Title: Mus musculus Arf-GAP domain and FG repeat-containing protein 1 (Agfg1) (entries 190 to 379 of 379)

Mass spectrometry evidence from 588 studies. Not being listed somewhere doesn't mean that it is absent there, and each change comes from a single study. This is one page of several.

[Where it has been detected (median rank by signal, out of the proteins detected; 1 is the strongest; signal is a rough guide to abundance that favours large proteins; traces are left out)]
* muscle — no. 2000 of 3500 (2 studies, 1900 to 2100)
* bone marrow-derived dendritic cells — no. 1900 of 3200 (1 study)
* subcutaneous adipose tissue — no. 2700 of 6200 (2 studies, 2600 to 2800)
* spinal cord macrophages — no. 3100 of 8400 (1 study)
* 3T3-L1 adipocytes — no. 1900 of 3000 (1 study)
* cortical cultures — no. 2200 of 4200 (1 study)
* left atrium — no. 2500 of 5300 (2 studies, 2400 to 2600)
* cortical neurons (Mus musculus with West Nile virus) — no. 2400 of 4800 (1 study)
* colon — no. 3000 of 7500 (5 studies, 1300 to 4600)
* muscle stem cells — no. 2700 of 5900 (2 studies, 2400 to 3000)
* kidney medullary cells — no. 2300 of 4200 (1 study)
* cortical thymic epithelial cells — no. 1900 of 2900 (1 study)
* ovary — no. 2900 of 6900 (2 studies, 2700 to 3200)
* submandibular gland — no. 2200 of 3900 (1 study)
* skeletal muscle — no. 2600 of 5100 (4 studies, 1800 to 3100)
* retinal progenitor cells — no. 2500 of 4700 (1 study)
* embryo — no. 2600 of 5400 (2 studies, 2200 to 3000)
* subcutaneous white adipose tissue — no. 2800 of 6100 (3 studies, 1800 to 3100)
* preCFU-E bone marrow progenitors — no. 2400 of 4400 (1 study)
* tenocytes — no. 2800 of 6200 (1 study)
* glomerulus — no. 2300 of 4200 (3 studies, 1600 to 2600)
* immortalized macrophages — no. 2500 of 4900 (1 study)
* preMegE bone marrow progenitors — no. 2400 of 4200 (1 study)
* colon epithelial cells — no. 3100 of 6800 (3 studies, 1500 to 3500)
* calvarial osteoblasts — no. 2600 of 4800 (1 study)
* microglia — no. 2900 of 6000 (8 studies, middle half 2600 to 3400)
* cortical astrocytes — no. 3000 of 6500 (1 study)
* reprogrammed hepatocytes — no. 2300 of 3800 (1 study)
* gonadal white adipocytes — no. 3200 of 7600 (1 study)
* heart left ventricle — no. 2500 of 4600 (2 studies, 2500 to 2600)
* retina — no. 2500 of 4600 (8 studies, middle half 2100 to 2800)
* NCU10K cells — no. 2200 of 3600 (1 study)
* neocortex — no. 2700 of 5100 (1 study)
* soleus muscle — no. 2700 of 5000 (3 studies, 2300 to 2900)
* alveolar macrophages — no. 2400 of 4000 (1 study)
* CLU177 cells — no. 2500 of 4100 (1 study)
* brown adipose tissue — no. 3000 of 6000 (5 studies, 1400 to 3400)
* astrocytes — no. 3200 of 6800 (2 studies, 2800 to 3700)
* paw skin — no. 3300 of 6900 (2 studies, 2800 to 3800)
* sperm — no. 2400 of 3800 (2 studies, 1600 to 3300)
* left ventricle — no. 2800 of 4900 (3 studies, 2300 to 3100)
* primary hepatocytes — no. 2800 of 4900 (2 studies, 2500 to 3100)
* colon (Mus musculus with Citrobacter rodentium) — no. 2800 of 4700 (1 study)
* liver — no. 3000 of 5700 (48 studies, middle half 2500 to 3400)
* cardiomyocytes — no. 3100 of 5800 (2 studies, 2300 to 3800)
* cardiac outflow tract — no. 3200 of 6200 (1 study)
* olfactory bulb — no. 2500 of 3600 (3 studies, 1800 to 3100)
* bone marrow monocytes — no. 2700 of 4100 (1 study)
* liver-recruited macrophages — no. 2800 of 4600 (1 study)
* alveolar type 2 cells — no. 2500 of 3700 (1 study)
* adipose tissue — no. 3400 of 6500 (1 study)
* Th17 cells — no. 2800 of 4600 (2 studies, 1500 to 4200)
* intestinal epithelial cells — no. 3600 of 7300 (1 study)
* gastrocnemius muscle — no. 2800 of 4300 (2 studies, 2200 to 3400)
* head — no. 3200 of 5800 (1 study)
* N9 microglia — no. 3400 of 6300 (1 study)
* small intestine epithelium — no. 3000 of 4900 (1 study)
* pancreas — no. 3700 of 7400 (2 studies, 3600 to 3800)
* proximal colon — no. 3300 of 5900 (1 study)
* splenic red pulp macrophages — no. 3500 of 6400 (1 study)
* right ventricle — no. 3100 of 4900 (3 studies, 2700 to 3200)
* intestinal organoids — no. 3200 of 5300 (2 studies, 2900 to 3500)
* preosteoclasts — no. 3400 of 5600 (1 study)
* γδT17 cells — no. 3500 of 6100 (1 study)
* ileum — no. 3500 of 6100 (1 study)
* forearm bone — no. 3600 of 6400 (1 study)
* hematopoietic progenitor cells — no. 3800 of 6600 (1 study)
* pelvis — no. 3800 of 6100 (1 study)
* femur — no. 3800 of 6200 (1 study)
* distal colon — no. 3800 of 6000 (1 study)
* MIN6 cells — no. 4600 of 8300 (1 study)
* hippocampal graft (Homo sapiens with Mus musculus) — no. 4800 of 7600 (1 study)
* ML-1 cells — no. 4800 of 7000 (1 study)

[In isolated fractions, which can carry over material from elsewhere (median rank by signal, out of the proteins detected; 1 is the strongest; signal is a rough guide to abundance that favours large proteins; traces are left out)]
* RAW264.7 cells, phagosomes — no. 320 of 2800 (1 study)
* lung, nuclear extract — no. 580 of 7400 (1 study)
* Engelbreth-Holm-Swarm sarcoma, extracellular matrix — no. 360 of 1600 (1 study)
* kidney, nuclear extract — no. 930 of 7200 (1 study)
* bone marrow-derived macrophages, phagosomes — no. 550 of 2100 (1 study)
* bone marrow-derived dendritic cells, phagosomes — no. 570 of 2300 (1 study)
* E0771 LM2 cells, plasma membrane — no. 740 of 3300 (1 study)
* frontal cortex, synaptosomes — no. 700 of 3000 (1 study)
* embryonic stem cells, nucleus — no. 1100 of 6700 (1 study)
* striatum, synaptosomes — no. 1200 of 7800 (1 study)
* cortical neuron neurites, neurites — no. 940 of 4500 (1 study)
* brain microvessels, microvascular fragments — no. 1400 of 9100 (1 study)
* cancer-associated fibroblasts, culture medium — no. 900 of 3400 (1 study)
* brain, synaptoneurosomes — no. 1000 of 4300 (1 study)
* liver, nuclear extract — no. 1300 of 6500 (1 study)
* stem cells, chromatin — no. 1100 of 4600 (1 study)
* hippocampus, synaptosomes — no. 1200 of 5000 (1 study)
* C2C12 cells, cytoplasm — no. 1600 of 6900 (1 study)
* cortical neuron soma, soma — no. 1700 of 5800 (1 study)
* cerebral cortex, synaptoneurosomes — no. 2100 of 8600 (1 study)
* embryonic stem cells, chromatin — no. 2100 of 7900 (1 study)
* hippocampus, cytosol — no. 2200 of 7800 (1 study)
* cerebral cortex, synaptosomes — no. 2300 of 8100 (1 study)
* bone marrow, membranes — no. 2500 of 8500 (1 study)

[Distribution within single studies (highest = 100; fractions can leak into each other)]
* BV-2 cells 100, cultured microglia 91, microglia 30
* brain 100, kidney 64, liver 49
* brain 100, heart 64, spleen 62, lung 61, down to liver 35
* dorsal spinal cord 100, dorsal root ganglion 75, sciatic nerve 72, paw skin 49

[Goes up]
* LPS + IL-4 stimulation vs naive [primary B cells from mouse lymph nodes, activated in culture]: 2.2× (n=3)
* activated vs naive [primary B cells from mouse lymph nodes]: 1.7× (n=3)
* anti-CD40 + IL-4 (40 h) vs naive [B cells purified from lymph nodes of adult C57BL/6 mice]: 1.9× (n=3)
* anti-IgM (40 h) vs naive [B cells purified from lymph nodes of adult C57BL/6 mice]: 1.7× (n=3)
* anti-IgM + anti-CD40 (40 h) vs naive [B cells purified from lymph nodes of adult C57BL/6 mice]: 2× (n=3)
* anti-IgM + anti-CD40 + IL-4 (40 h) vs naive [B cells purified from lymph nodes of adult C57BL/6 mice]: 2.3× (n=3)
* anti-IgM + IL-4 (40 h) vs naive [B cells purified from lymph nodes of adult C57BL/6 mice]: 1.8× (n=3)
* blastocyst vs full-grown oocyte [blastocysts from C57BL/6J female x PWK/PhJ male mice, cultured in vitro from 8-cell embryos vs full-grown oocytes of C57BL/6J female mice]: 1.9× (n=2)
* PGN4.9 nanoadjuvant vs no nanoadjuvant, in IL-4-polarised macrophages [bone marrow-derived macrophages from C57BL/6 mice differentiated in culture with M-CSF]: 1.9× (n=3)
* PD184352 (2 uM) vs no inhibitor, both GP33-stimulated for 24 h [CD8 T cells sorted from lymph nodes of P14 TCR-transgenic mice after in vitro peptide stimulation]: 1.7× (n=3)
* 4 weeks high-fat diet then 4 weeks chow vs 8 weeks regular chow [epididymal visceral white adipose tissue of mice]: 2.1× (n=5)
* Becn1 knockout vs wild type, E14.5 [sorted Lin-Sca1+c-Kit+ hematopoietic stem and progenitor cells from E14.5 fetal liver of mice]: 3× (n=4)
* Pam3CSK4 (100 ng/mL, 6 h) vs untreated [immortalized bone-marrow-derived macrophages from mice]: 1.6× (n=3)
* Pam3CSK4 priming then transfected Kdo2-lipid A vs untreated [immortalized bone-marrow-derived macrophages from mice]: 1.7× (n=3)
* Pam3CSK4 priming then transfected lipid IVa vs untreated [immortalized bone-marrow-derived macrophages from mice]: 1.6× (n=3)
* hepatocyte-specific Atg7 knockout vs control [cytoplasmic fraction of livers from 3-month-old C57BL/6 mice]: 2.5×
* Neisseria OMVs (50 µg/mL, 24 h) vs PBS [mouse macrophages in culture]: 1.8× (n=3)
* 4F mini-oocytes (day 21) vs in vivo fully grown oocytes [oocyte-like cells (mini-oocytes) induced in culture from mouse embryonic stem cells vs fully grown oocytes collected from ovaries of mice]: 1.9× (n=3)
* 8F mini-oocytes (day 21) vs in vivo fully grown oocytes [oocyte-like cells (mini-oocytes) induced in culture from mouse embryonic stem cells vs fully grown oocytes collected from ovaries of mice]: 2.1× (n=3)
* valinomycin with oleic acid vs valinomycin alone [mouse NIH-3T3 fibroblasts]: 3.9× (n=3)
* Ypel5 conditional knockout vs wild type [sorted blood reticulocytes of mice]: 1.4× (n=3)
* Ube2h conditional knockout (Vav1-Cre) vs wild type [sorted blood reticulocytes of mice]: 1.6× (n=3)
* Maea conditional knockout (Vav1-Cre) vs wild type [sorted blood reticulocytes of mice]: 1.7× (n=2)
* activated (CD11a-positive) vs control (CD11a-negative) CD4+ T cells, in P2rx7 knockout mice [flow-sorted splenic CD4+ T cells from Plasmodium chabaudi-infected mice at day 6 of infection]: 1.5× (n=3)

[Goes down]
* CYLD-deficient vs wild-type, day 3 of reprogramming [mouse embryonic fibroblasts and early iPSC colonies during reprogramming with Yamanaka factors]: 1.7× (n=3)
* CYLD-deficient vs wild-type, day 4 of reprogramming [mouse embryonic fibroblasts and early iPSC colonies during reprogramming with Yamanaka factors]: 2.1× (n=3)
* 96 h vs 0 h [mouse embryonic stem cell-derived gastruloids]: 1.8× (n=3)
* postnatal day 30 vs postnatal day 1, wild type [whole lenses of postnatal day 30 C57BL/6J mice vs whole lenses of postnatal day 1 C57BL/6J mice]: 1.4× (n=3)
* p62 T352A knock-in vs p62 wild type, both with hepatocyte Atg7 knockout [cytoplasmic fraction of livers from 3-month-old C57BL/6 mice]: 1.9×
* valinomycin vs vehicle [mouse NIH-3T3 fibroblasts]: 6× (n=3)
* 24 h 2D culture of primary hepatocytes vs whole liver [primary hepatocytes isolated from liver of adult male C57BL/6NTac mice and 2D-cultured vs liver of adult male C57BL/6NTac mice]: 1.9× (n=8)
* Mov10l1 conditional knockout vs littermate control [testes of adult mice]: 1.6× (n=5)

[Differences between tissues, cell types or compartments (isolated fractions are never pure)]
* cerebellum vs frontal cortex [Mus musculus]: 1.5× lower (n=8)
* distal vs proximal colon epithelium [Mus musculus]: quantified only in proximal colon (n=4)
* kidney vs brain [Mus musculus]: 1.7× lower (n=2)
* kidney vs brain [Mus musculus]: 1.6× lower (n=2)
* liver vs brain [Mus musculus]: 2.5× lower (n=2)
* liver vs brain [Mus musculus]: 2.1× lower (n=2)
* lung vs liver, ZT7 [Mus musculus nuclear extract]: 2.9× higher (n=3)
* lung vs liver, ZT10 [Mus musculus nuclear extract]: 3× higher (n=3)
* nucleus vs whole cell input [mouse neural stem cells]: 1.6× lower (n=4)
* podocytes vs endothelial cells [Mus musculus]: 1.9× lower (n=5)
* exosomes vs parental cell lysate [Mus musculus T-cell blasts]: 2.6× higher (n=3)
* exosomes vs parental cell lysate [Mus musculus T-cell blasts]: 3.2× lower (n=3)

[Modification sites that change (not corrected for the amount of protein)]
* S162 phosphorylation (Q8K2K6): HBSS starvation (1 h) vs fed DMEM, in ULK1-re-expressing cells [ULK1/ULK2 double knockout mouse embryonic fibroblasts]: 2.6× lower (n=5)
* S167 phosphorylation (Q8K2K6): 1-NM-PP1 vs DMSO pretreatment, both with 4OHT induction [Erk1-knockout, Erk2-null mouse embryonic stem cells expressing analogue-sensitive Erk2 Q103A and inducible cRAF-ErT2]: 1.7× higher (n=3)
* S167 phosphorylation (Q8K2K6): high KCl (56 mM, 5 min) vs low KCl (5.6 mM, 5 min) [cultured hippocampal neurons from mouse embryos (DIV21)]: 1.3× lower (n=4)
* S179 phosphorylation (Q8K2K6): high KCl (56 mM, 5 min) vs low KCl (5.6 mM, 5 min) [cultured hippocampal neurons from mouse embryos (DIV21)]: 2.7× lower (n=4)
* S181 phosphorylation (Q8K2K6): BCNU and auranofin (2 h) vs untreated, both without insulin [3T3-L1 adipocytes differentiated in culture from fibroblasts]: 1.6× lower (n=4)
* S181 phosphorylation (Q8K2K6): BCNU and auranofin (2 h) vs untreated, both stimulated with insulin [3T3-L1 adipocytes differentiated in culture from fibroblasts]: 1.5× lower (n=4)
* S181 phosphorylation (Q8K2K6): chronic insulin vs untreated, both insulin-stimulated [mouse 3T3-L1 adipocytes differentiated in culture]: 1.8× higher (n=4)
* S181 phosphorylation (Q8K2K6): EPO vs untreated, wild-type JAK2 [mouse Ba/F3 pro-B cells expressing JAK2]: 5.7× lower (n=4)
* S181 phosphorylation (Q8K2K6): ruxolitinib and EPO vs EPO alone, wild-type JAK2 [mouse Ba/F3 pro-B cells expressing JAK2]: 7× higher (n=4)
* S181 phosphorylation (Q8K2K6): 1-NM-PP1 vs DMSO pretreatment, both with 4OHT induction [Erk1-knockout, Erk2-null mouse embryonic stem cells expressing analogue-sensitive Erk2 Q103A and inducible cRAF-ErT2]: 1.5× higher (n=3)
* S181 phosphorylation (Q8K2K6): enalapril and metoprolol vs saline, in sham-operated mice [left ventricle tissue of adult mice]: 2.2× higher (n=6)
* S181 phosphorylation (Q8K2K6): high KCl (56 mM, 5 min) vs low KCl (5.6 mM, 5 min) [cultured hippocampal neurons from mouse embryos (DIV21)]: 2.1× lower (n=4)
* S181 phosphorylation (Q8K2K6): TrkC D240A;D242A knock-in vs wild type [hippocampus of 4-week-old mice]: 1.3× higher (n=4)
* S181 phosphorylation (Q8K2K6): compound 258 (30 min) vs vehicle (30 min) [muscle bundles of mice]: 1.6× lower (n=5)
* S181 phosphorylation (Q8K2K6): day 3 vs day 1 after plating, Erk1 R84H [mouse NIH3T3 cell clones stably expressing human Erk1]: 3.8× lower (n=3)
* S181 phosphorylation (Q8K2K6): BVD-523 vs no inhibitor, Erk1 R84S, day 3 [mouse NIH3T3 cell clones stably expressing human Erk1]: 2.3× lower (n=3)
* S293 phosphorylation (Q8K2K6): P301S (PS19) tauopathy model vs wild type [brain (anterior left hemisphere) of mice]: 3.6× higher (n=4)
* S293 phosphorylation (Q8K2K6): TrkC D240A;D242A knock-in vs wild type [cortex of 4-6 week-old mice]: 2× lower (n=4)
* S368 phosphorylation (Q8K2K6): antimycin A vs untreated, both unstimulated [mouse 3T3-L1 adipocytes differentiated in culture]: 3.4× higher (n=4)
* T177 phosphorylation (Q8K2K6): BCNU and auranofin (2 h) vs untreated, both without insulin [3T3-L1 adipocytes differentiated in culture from fibroblasts]: 2.1× lower (n=4)
* T177 phosphorylation (Q8K2K6): BCNU and auranofin (2 h) vs untreated, both stimulated with insulin [3T3-L1 adipocytes differentiated in culture from fibroblasts]: 2.5× lower (n=4)
* T177 phosphorylation (Q8K2K6): insulin stimulation vs no insulin, both untreated [3T3-L1 adipocytes differentiated in culture from fibroblasts]: 2× lower (n=4)
* T177 phosphorylation (Q8K2K6): LY2090314 (100 nM, 20 min) vs DMSO [mouse 3T3-L1 adipocytes differentiated in culture]: 6.1× lower (n=4)
* T177 phosphorylation (Q8K2K6): insulin (100 nM, 10 min) vs no insulin, in control cells [mouse 3T3-L1 adipocytes differentiated in culture]: 3.1× lower (n=6)
* T177 phosphorylation (Q8K2K6): insulin (100 nM, 10 min) vs no insulin, in dexamethasone-treated cells [mouse 3T3-L1 adipocytes differentiated in culture]: 1.7× lower (n=4)
* T177 phosphorylation (Q8K2K6): insulin (100 nM, 10 min) vs no insulin, in TNF-treated cells [mouse 3T3-L1 adipocytes differentiated in culture]: 2.5× lower (n=4); this study has 4 more such comparisons
* T177 phosphorylation (Q8K2K6): JAK2 V617F vs wild-type JAK2, both untreated [mouse Ba/F3 pro-B cells expressing JAK2]: 1.6× lower (n=4)
* T177 phosphorylation (Q8K2K6): EPO vs untreated, wild-type JAK2 [mouse Ba/F3 pro-B cells expressing JAK2]: 5× lower (n=4)
* T177 phosphorylation (Q8K2K6): ruxolitinib and EPO vs EPO alone, wild-type JAK2 [mouse Ba/F3 pro-B cells expressing JAK2]: 6.4× higher (n=4)
* T177 phosphorylation (Q8K2K6): Ybx1 shRNA knockdown vs non-targeting shRNA [mouse Ba/F3 pro-B cells expressing JAK2 V617F]: 2.1× higher (n=4)
* T177 phosphorylation (Q8K2K6): P301S (PS19) tauopathy model vs wild type [brain (anterior left hemisphere) of mice]: 4.3× higher (n=4)
* T177 phosphorylation (Q8K2K6): 24 h of epiblast-like cell induction vs untreated [mouse embryonic stem cells (E14TG2a) differentiated towards epiblast-like cells]: 3.1× higher (n=4)
* T177 phosphorylation (Q8K2K6): etoposide (0.5 µM, 4 h) vs untreated [mouse embryonic stem cells grown in SILAC medium]: 1.6× lower (n=2)
* T177 phosphorylation (Q8K2K6): 1-NM-PP1 vs DMSO pretreatment, both with 4OHT induction [Erk1-knockout, Erk2-null mouse embryonic stem cells expressing analogue-sensitive Erk2 Q103A and inducible cRAF-ErT2]: 1.5× higher (n=3)
* T177 phosphorylation (Q8K2K6): enalapril and metoprolol vs saline, in sham-operated mice [left ventricle tissue of adult mice]: 5.2× higher (n=6)
* T177 phosphorylation (Q8K2K6): high KCl (56 mM, 5 min) vs low KCl (5.6 mM, 5 min) [cultured hippocampal neurons from mouse embryos (DIV21)]: 2.7× lower (n=4)
* T177 phosphorylation (Q8K2K6): day 3 vs day 1 after plating, Erk1 R84H [mouse NIH3T3 cell clones stably expressing human Erk1]: 9.6× lower (n=3)
* T177 phosphorylation (Q8K2K6): day 3 vs day 1 after plating, Erk1 R84S [mouse NIH3T3 cell clones stably expressing human Erk1]: 3.8× lower (n=3)
* T177+S181 phosphorylation (Q8K2K6): TrkC D240A;D242A knock-in vs wild type [cortex of 4-6 week-old mice]: 1.5× higher (n=4)
* T177+S181 phosphorylation (Q8K2K6): TrkC D240A;D242A knock-in vs wild type [hippocampus of 4-week-old mice]: 1.8× higher (n=4)
* Y327 phosphorylation (Q8K2K6): chronic insulin vs untreated, both insulin-stimulated [mouse 3T3-L1 adipocytes differentiated in culture]: 1.5× lower (n=4)
* Y327 phosphorylation (Q8K2K6): dexamethasone vs untreated, both insulin-stimulated [mouse 3T3-L1 adipocytes differentiated in culture]: 3× lower (n=4)
* Y327 phosphorylation (Q8K2K6): TNF vs untreated, both insulin-stimulated [mouse 3T3-L1 adipocytes differentiated in culture]: 2.1× lower (n=4)
* Y327 phosphorylation (Q8K2K6): dexamethasone vs untreated, both unstimulated [mouse 3T3-L1 adipocytes differentiated in culture]: 3.3× lower (n=4)
* Y327 phosphorylation (Q8K2K6): TNF vs untreated, both unstimulated [mouse 3T3-L1 adipocytes differentiated in culture]: 2× lower (n=4)